## GLP9, Germin-like protein subfamily 1 member 8 in Arabidopsis thaliana [Q9LEA7]

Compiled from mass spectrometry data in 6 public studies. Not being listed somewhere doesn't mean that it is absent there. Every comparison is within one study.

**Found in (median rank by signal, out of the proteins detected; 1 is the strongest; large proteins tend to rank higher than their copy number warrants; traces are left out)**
  root	rank 3200 of 7100 (4 studies, 890 to 5500)

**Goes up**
  150 mM NaCl for 2 days vs untreated, in Col-0 — seedlings of Arabidopsis thaliana Col-0 — quantified only in Col-0 salt (n=3)
  nitrogen starvation vs control with nitrogen — Arabidopsis thaliana Col-0 plants — 6.2-fold (n=4)
  nitrogen starvation vs control with nitrogen, in atg5 knockout — Arabidopsis thaliana plants — 180-fold (n=4)
  nitrogen starvation vs control with nitrogen, in atg7 knockout — Arabidopsis thaliana plants — 87-fold (n=4)
  nitrogen starvation vs control with nitrogen, in atg8 nine-gene mutant — Arabidopsis thaliana plants — 80-fold (n=4)